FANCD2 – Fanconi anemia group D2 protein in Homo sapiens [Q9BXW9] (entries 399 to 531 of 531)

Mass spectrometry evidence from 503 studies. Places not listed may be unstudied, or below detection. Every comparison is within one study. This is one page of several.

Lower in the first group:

* human KOLF2.1J iPSCs differentiated into neurons in culture | day 10 of neuronal differentiation vs undifferentiated iPSCs | 9.2x (n=5)
* human KOLF2.1J iPSCs differentiated into neurons in culture | day 14 of neuronal differentiation vs undifferentiated iPSCs | 23x (n=5)
* human KOLF2.1J iPSCs differentiated into neurons in culture | day 21 of neuronal differentiation vs undifferentiated iPSCs | 13x (n=5)
* human KOLF2.1J iPSCs differentiated into neurons in culture | day 28 of neuronal differentiation vs undifferentiated iPSCs | 5.3x (n=5)
* human NGN3-inducible iPSC-derived neurons (NGN3m line) differentiated in culture | day 5 vs day 0 of doxycycline-induced NGN3 differentiation | 8.2x (n=3)
* human NGN3-inducible iPSC-derived neurons (NGN3m line) differentiated in culture | day 5 vs day 3 of doxycycline-induced NGN3 differentiation | 5.5x (n=3)
* human Ff-I01 iPSCs differentiated into hepatocyte-like cells in 2D culture | day 4 of differentiation vs day 0 iPSCs | 2.1x (n=2)
* human Ff-I01 iPSCs differentiated into hepatocyte-like cells in 2D culture | day 7 of differentiation vs day 0 iPSCs | 3.6x (n=3)
* human Ff-I01 iPSCs differentiated into hepatocyte-like cells in 2D culture | day 9 of differentiation vs day 0 iPSCs | 4x (n=3)
* human Ff-I01 iPSCs differentiated into hepatocyte-like cells in 2D culture | day 11 of differentiation vs day 0 iPSCs | 5.2x (n=3); this study has 3 more such comparisons
* human K562 cells with SNORD98 gene inactivated | PMA vs untreated, in SNORD98-inactivated cells | 2x (n=4)
* NP-40-soluble proteins of human K562 cells | heat shock (0 h recovery) vs mock shock | 1.5x (n=3)
* NP-40-soluble proteins of human K562 cells | heat shock (1 h recovery) vs mock shock | 1.6x (n=3)
* NP-40-soluble proteins of human K562 cells | heat shock (2 h recovery) vs mock shock | 1.7x (n=3)
* NP-40-soluble proteins of human K562 cells | heat shock (3 h recovery) vs mock shock | 1.4x (n=3)
* immortalized human KM155C25 skeletal muscle satellite cells | differentiation day 1 (24 h) vs proliferating myoblasts (day -1) | 1.7x (n=3)
* immortalized human KM155C25 skeletal muscle satellite cells | differentiation day 2 (48 h) vs proliferating myoblasts (day -1) | 2.3x (n=3)
* immortalized human KM155C25 skeletal muscle satellite cells | differentiation day 3 (72 h) vs proliferating myoblasts (day -1) | 2.2x (n=3)
* immortalized human KM155C25 skeletal muscle satellite cells | differentiation day 4 (96 h) vs proliferating myoblasts (day -1) | 2.2x (n=3)
* human LM3 hepatocellular carcinoma cells | MALAT1 knockdown vs negative control | 1.7x (n=3)
* human LNCaP cells grown in charcoal-stripped serum medium | 10 nM R1881 vs ethanol vehicle | 2.3x (n=3)
* human LNCaP cells | compound T (48 h) vs DMSO | 3.8x (n=3)
* human LUHMES cells differentiated towards neurons in culture | day 15 of differentiation vs day 0, wild type | quantified only in WT day 0 (n=3)
* human MCF7 breast cancer cells | tamoxifen-resistant (TAMR) vs parental, both serum-starved and unstimulated | 1.8x (n=3)
* human MDA-MB-231 breast cancer cells | palbociclib (7 days) vs DMSO, in serum-containing medium | 2.8x (n=2)
* human MDA-MB-231 breast cancer cells | palbociclib (7 days) vs DMSO, serum-free medium for the last 24 h | 2.5x (n=3)
* human MDA-MB-435 cells | CPYPP (10 µM, 24 h) vs untreated | 2.5x (n=2)
* human MIA PaCa-2 pancreatic cancer cells | JPH203 vs untreated | 1.4x (n=3)
* human MM.1S multiple myeloma cells | palbociclib (24 h) vs DMSO | 1.4x (n=2)
* human MM.1S multiple myeloma cells | YKL-06-102 (24 h) vs DMSO | 1.4x (n=2)
* human MM.1S multiple myeloma cells | E14 (1 µM, 18 h) vs DMSO | 1.6x (n=4)
* human MO3.13 oligodendroglial cell line | PMA (96 h) vs untreated | 1.6x (n=3)
* human NB1 neuroblastoma cells | ALKAL2 with lorlatinib vs ALKAL2 alone, 24 h | 1.4x (n=2)
* human OMM2.5 uveal melanoma cells expressing Cas9 with a doxycycline-inducible CDS2 sgRNA | doxycycline-induced CDS2 knockout vs DMSO vehicle | 3x (n=3)
* human PANC-1 pancreatic cancer cells | RMC-7977 (24 h) vs DMSO | 1.5x (n=3)
* human PANC-1 pancreatic cancer cells | RMC-7977 (168 h) vs DMSO | 3.8x (n=3)
* pancreatic cells differentiated in vitro from human embryonic stem cell line HUES8 | day 59 duct-like organoids vs day 13 pancreatic progenitors | 2.5x (n=3)
* human PC3 cells | compound T (48 h) vs DMSO | 11x (n=3)
* human PC-3 prostate cancer cells | β-boswellic acid (50 µM, 48 h) vs untreated | 2.7x (n=3)
* human RD-ES Ewing sarcoma cells with doxycycline-inducible EWSR1-FLI1 shRNA | doxycycline-induced EWSR1-FLI1 knockdown vs untreated | 2.3x (n=3)
* human ReNcell neural stem cells differentiated into neurons | day 3 vs day 0 of neuronal induction, 2D culture | 4.5x (n=2)
* human ReNcell neural stem cells differentiated into neurons | day 8 vs day 0 of neuronal induction, 2D culture | 5.8x (n=2)
* human ReNcell neural stem cells differentiated into neurons | day 18 vs day 0 of neuronal induction, 2D culture | 3.5x (n=2)
* human ReNcell neural stem cells differentiated into neurons | day 3 vs day 0 of neuronal induction, 3D culture | 2x (n=2); this study has 2 more such comparisons
* human SH-SY5Y neuroblastoma cells | differentiated vs undifferentiated, wild type | 2x (n=3)
* human SH-SY5Y neuroblastoma cells | FT671 vs DMSO, undifferentiated | 2.8x (n=3)
* human SH-SY5Y neuroblastoma cells | retinoic acid then retinoic acid plus TPA in 10% FBS for 6 days vs undifferentiated | 3.2x (n=3)
* human SH-SY5Y neuroblastoma cells | retinoic acid then retinoic acid plus TPA in 3% FBS for 6 days vs undifferentiated | 1.9x (n=3)
* human pluripotent stem cells differentiating into cerebral organoids | 8 days vs 0 min of differentiation | 1.3x (n=4)
* human naive pluripotent stem cells differentiated in 2D culture toward trophectoderm | 2% DMSO vs N2B27 medium without DMSO | 1.7x
* human U251 glioblastoma cells under continuous temozolomide treatment | temozolomide for 3 days vs untreated | 1.9x (n=5)
* human U251 glioblastoma cells under continuous temozolomide treatment | temozolomide for 6 days vs untreated | 2.1x (n=5)
* human U251 glioblastoma cells under continuous temozolomide treatment | temozolomide for 10 days vs untreated | 1.7x (n=5)
* human U251 glioblastoma cells under continuous temozolomide treatment | temozolomide for 13 days vs untreated | 1.7x (n=5)
* human U2OS osteosarcoma cells | Nutlin-3a (24 h) vs DMSO, in RFX7 knock-out cells | 1.6x (n=10)
* human U-2 OS osteosarcoma cells | 39 °C vs 37 °C in non-silencing control cells | 1.7x (n=4)
* human U2OS cells | EL133 vs DMSO | 2.2x (n=4)
* human U2OS cells | Bardoxolone vs DMSO | 2.9x (n=4)
* human WaGa Merkel cell carcinoma cells | TA shRNA knockdown vs no knockdown, both with doxycycline for 9 days | quantified only in control (n=3)

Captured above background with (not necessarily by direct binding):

* RIME pull-downs from human 42D enzalutamide-resistant prostate cancer cells | ARNTL pull-down vs IgG, enzalutamide-resistant 42D cells | quantified only in ARNTL 42D (n=4)
* anti-EZH2 pull-downs from human DIPG007 diffuse midline glioma cells vs anti-IgG control pull-downs from human DIPG007 diffuse midline glioma cells | EZH2 pull-down vs IgG control | quantified only in EZH2 IP (n=3)
* anti-HA pull-downs from formaldehyde-crosslinked human HAP1 cells | SRBD1-HA pull-down vs parental cells without HA tag | 4.2x (n=4)
* Sec61b pull-downs from human HEK293 cells | wild-type Sec61b pull-down vs control pull-down | quantified only in Sec61b WT (n=2)
* Sec61b pull-downs from human HEK293 cells | wild-type Sec61b pull-down with ER stress-inducing drug vs control pull-down | quantified only in Sec61b WT + drug (n=2)
* affinity pull-downs from human HEK293 cells | FNIP2 pull-down vs empty vector | quantified only in FNIP2 bait (n=3)
* anti-FLAG pull-downs from human Flp-In T-REx HEK293 cells inducibly expressing V5-FLAG-tagged GCase or empty vector | wild-type GCase pull-down vs empty vector control | 4.6x (n=2)
* anti-FLAG pull-downs from human Flp-In T-REx HEK293 cells inducibly expressing V5-FLAG-tagged GCase or empty vector | E326K GCase pull-down vs empty vector control | 5x (n=2)
* anti-FLAG pull-downs from human Flp-In T-REx HEK293 cells inducibly expressing V5-FLAG-tagged GCase or empty vector | L444P GCase pull-down vs empty vector control | 4.2x (n=2)
* anti-GFP pull-downs from whole cell lysates of human HEK293 cells | STIM1-GFP pull-down vs GFP alone | quantified only in WCL STIM1-GFP (n=3)
* Strep-Tactin pull-downs from human HEK293 Jump-In cells expressing Strep-HA tagged bait | SLC6A8 wild-type pull-down vs GFP alone | 14x (n=2)
* GFP-Trap pull-downs from nuclear-enriched extracts of human HEK293 Flp-In T-REx cells | eGFP-FAN1 pull-down vs parental cells without GFP-FAN1 | quantified only in eGFP-FAN1 bait (n=4)
* anti-GFP chromatin pull-downs from human HEK293T cells with doxycycline-induced GFP-tagged protein | ZBTB11-GFP pull-down vs GFP alone | quantified only in ZBTB11-GFP (n=2)
* anti-GFP chromatin pull-downs from human HEK293T cells with doxycycline-induced GFP-tagged protein | ZBTB7A-GFP pull-down vs GFP alone | quantified only in ZBTB7A-GFP (n=2)
* anti-GFP pull-downs from human HEK293T cells transiently expressing GFP-fusion proteins | GFP-TRIB3 C-terminal deletion pull-down vs GFP alone | quantified only in TRIB3 dC (n=3)
* GFP-Trap pull-downs from human HEK293T cells transiently expressing split-Venus constructs | ARL6IP1-FAM134B heterodimer (V1-ARL6IP1/V2-FAM134B) pull-down vs Venus control | 2.1x (n=3)
* anti-GFP pull-downs from human HEK293T cells transiently expressing split-Venus fragments | FAM134C homodimer pull-down vs Venus fragments alone | quantified only in FAM134C homodimer (n=3)
* anti-GFP BiCAP pull-downs from human HEK293T cells co-expressing V1 and V2 constructs | FAM134B BiCAP pull-down vs control vector pull-down | 2x (n=3)
* anti-GFP BiCAP pull-downs from human HEK293T cells co-expressing V1 and V2 constructs | FAM134B BiCAP pull-down vs control vector pull-down, both with Torin 1 | 2.3x (n=3)
* BioID2 streptavidin pull-downs from human HEK293T cells | BioID2-LRRK2 pull-down vs BioID2 tag alone | 18x (n=9)
* streptavidin pull-downs of biotinylated proteins from live human HEK293T cells expressing APEX2 constructs | APEX2-lamin A fusion vs free APEX2 | 2.2x (n=4)
* anti-FLAG pull-downs from human Huh7 cells expressing FLAG-tagged dengue virus envelope protein | E273T envelope pull-down vs control pull-down | 8.9x (n=3)
* ChIP pull-downs of crosslinked chromatin from human Jurkat cells | MYB ChIP vs IgG ChIP, both DMSO-treated | 8.4x (n=4)
* ChIP pull-downs of crosslinked chromatin from human Jurkat cells | MYB ChIP vs IgG ChIP, both dTAG-treated | 20x (n=4)
* anti-GFP pull-downs from human MCF-7 cells overexpressing GFP-tagged proteins vs anti-GFP pull-downs from human MCF-7 cells overexpressing GFP | GFP-TSPN6 pull-down vs GFP alone | quantified only in GFP-TSPN6 (n=4)
* anti-Flag pull-downs from human SW620 colorectal cancer cells | SLAP-Flag pull-down vs control pull-down | 3.3x (n=3)

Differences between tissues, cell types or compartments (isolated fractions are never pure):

* Homo sapiens cultured cells | nucleus vs cytoplasm in mock-infected cells | 2.9x higher (n=4)
* Homo sapiens | fibroblasts vs iPSCs | 3x lower (n=3)
* Homo sapiens | foreskin fibroblasts vs H9 embryonic stem cells | 1.8x lower (n=3)
* Homo sapiens | foreskin fibroblasts vs HS980 embryonic stem cells | 2x lower (n=3)
* Homo sapiens HEK293F cells | nuclear fraction vs cytoplasmic fraction | 3.8x higher (n=4)
* human HEK293T cells expressing cleavable epitope-tagged REEP5 | microsomes vs cell lysate | 1.5x lower (n=3)
* human HEK293T cells expressing cleavable epitope-tagged SEC61b | microsomes vs cell lysate | 2x lower (n=3)
* Homo sapiens | HT-29 cells vs iPSCs | 2.4x lower (n=3)
* Homo sapiens | HUVECs vs iPSCs | 18x lower (n=3)
* human neural stem cells | nucleus vs whole cell input | 2.5x lower (n=4)
* human neural stem cells | nucleus vs cytosol | 3.1x lower (n=4)
* Homo sapiens | RKO cells vs iPSCs | 1.5x lower (n=3)

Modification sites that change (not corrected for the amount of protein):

* K22 acetylation (Q9BXW9): human JJN3 multiple myeloma cells | KANSL2 knockout vs wild type | 1.4x lower (n=4)
* K561 ubiquitination (diGly remnant on lysine) (Q9BXW9): human SH-SY5Y cells | CCNF knockout vs wild type | 3.5x lower (n=4)
* S1407 phosphorylation (Q9BXW9): human RPE-1 retinal pigment epithelial cells | DYRK1A(WT)-SFB overexpression vs parental | 1.7x lower (n=4)
* S1412 phosphorylation (Q9BXW9): human foreskin fibroblast HFF-1 cells | monkeypox virus infection (24 h) vs mock | 2.1x lower (n=5)
* S1412 phosphorylation (Q9BXW9): human pancreatic ductal adenocarcinoma cells | copanlisib plus subasumstat (24 h) vs vehicle control (24 h) | 1.7x lower (n=3)
* S1412 phosphorylation (Q9BXW9): human retinal pigment epithelial cells | USP7 inhibitor (2 h) vs untreated | 1.6x lower (n=3)
* S1412 phosphorylation (Q9BXW9): human retinal pigment epithelial cells | USP7 inhibitor (4 h) vs untreated | 1.8x lower (n=2)
* S1412 phosphorylation (Q9BXW9): human retinal pigment epithelial cells | okadaic acid vs untreated | 2.1x lower (n=3)
* S1412 phosphorylation (Q9BXW9): human RPE1 epithelial cells | DYRK1B-SFB overexpression (doxycycline, 36 h) vs DYRK1B control line | 2x lower (n=2)
* S1412 phosphorylation (Q9BXW9): human RPE-1 retinal pigment epithelial cells | DYRK1A(WT)-SFB overexpression vs parental | 3.1x lower (n=4)
* S1412 phosphorylation (Q9BXW9): human RPE-1 retinal pigment epithelial cells | kinase-dead DYRK1A(K188R)-SFB vs wild-type DYRK1A-SFB overexpression | 2.8x higher (n=4)
* S1412 phosphorylation (Q9BXW9): human pluripotent stem cells differentiating into cerebral organoids | 8 days vs 0 min of differentiation | 1.6x lower (n=4)
* S1412 phosphorylation (Q9BXW9): human U251 glioblastoma cells | 10 µM L41 (72 h) vs untreated | 2.3x higher (n=4)
* S1412 phosphorylation (Q9BXW9): human U251 glioblastoma cells | 10 µM ALGERNON (72 h) vs untreated | 2.2x higher (n=4)
* S1412 phosphorylation (Q9BXW9): human U2OS osteosarcoma cells | ionizing irradiation vs untreated, urea lysis | 5.5x lower (n=3)
* S1412 phosphorylation (Q9BXW9): human U2OS osteosarcoma cells | ionizing irradiation vs untreated, RNA-Bee lysis | 5.8x lower (n=3)
* S1435 phosphorylation (Q9BXW9): human A549-ACE2 cells | SARS-CoV-2 infection (24 h) vs mock | 1.6x lower (n=3)
* S1435 phosphorylation (Q9BXW9): human MIA PaCa-2 cells | 10% serum (10 min) vs untreated | 20x lower (n=4)
* S1435 phosphorylation (Q9BXW9): human pancreatic ductal adenocarcinoma cells | copanlisib (24 h) vs vehicle control (24 h) | 2x lower (n=3)
* S1435 phosphorylation (Q9BXW9): human pancreatic ductal adenocarcinoma cells | copanlisib plus subasumstat (24 h) vs vehicle control (24 h) | 1.8x lower (n=3)
* S1435 phosphorylation (Q9BXW9): human skin-derived mast cells cultured from skin | SCF (30 min) vs untreated | 1.7x lower (n=3)
* S1435 phosphorylation (Q9BXW9): human skin-derived mast cells cultured from foreskin tissue | SCF (30 min) vs untreated | 1.7x lower (n=3)
* S1435 phosphorylation (Q9BXW9): human pluripotent stem cells differentiating into cerebral organoids | 8 days vs 0 min of differentiation | 1.5x lower (n=4)
* S1435 phosphorylation (Q9BXW9): human U251 glioblastoma cells | 10 µM L41 (72 h) vs untreated | 2x higher (n=4)
* S1435 phosphorylation (Q9BXW9): human U251 glioblastoma cells | 10 µM ALGERNON (72 h) vs untreated | 2.5x higher (n=4)
* S330 phosphorylation (Q9BXW9): human DLD-1 cells | 10% serum (10 min) vs untreated | 10x lower (n=4)
* S590 phosphorylation (Q9BXW9): human BT-474 cells | 10% serum (10 min) vs untreated | 8.8x lower (n=4)
* S592 phosphorylation (Q9BXW9): human NCI-H358 lung cancer cells | MRTX1257 (72 h) vs DMSO | 1.8x lower (n=4)
* S592 phosphorylation (Q9BXW9): human RPE1 epithelial cells | DYRK1B-SFB overexpression (doxycycline, 36 h) vs DYRK1B control line | 1.4x lower (n=2)
* S592 phosphorylation (Q9BXW9): human U251 glioblastoma cells | 10 µM L41 (72 h) vs untreated | 2.3x higher (n=4)
* S592 phosphorylation (Q9BXW9): human U251 glioblastoma cells | 10 µM ALGERNON (72 h) vs untreated | 2.2x higher (n=4)
* S717 phosphorylation (Q9BXW9): human NCI-H358 lung cancer cells | MRTX1257 (24 h) vs DMSO | 1.5x lower (n=4)
* T1426 phosphorylation (Q9BXW9): human pancreatic ductal adenocarcinoma cells | copanlisib (24 h) vs vehicle control (24 h) | 1.8x lower (n=3)
* T1426 phosphorylation (Q9BXW9): human pancreatic ductal adenocarcinoma cells | copanlisib plus subasumstat (24 h) vs vehicle control (24 h) | 1.5x lower (n=3)
* T566 phosphorylation (Q9BXW9): differentiated human SGBS adipocytes at day 12 | 2 µM rosiglitazone vs solvent control | 5.5x lower (n=4)
* T566 phosphorylation (Q9BXW9): differentiated human SGBS adipocytes at day 12 vs human SGBS preadipocytes | differentiated adipocytes (solvent) vs preadipocytes | quantified only in solvent (n=4)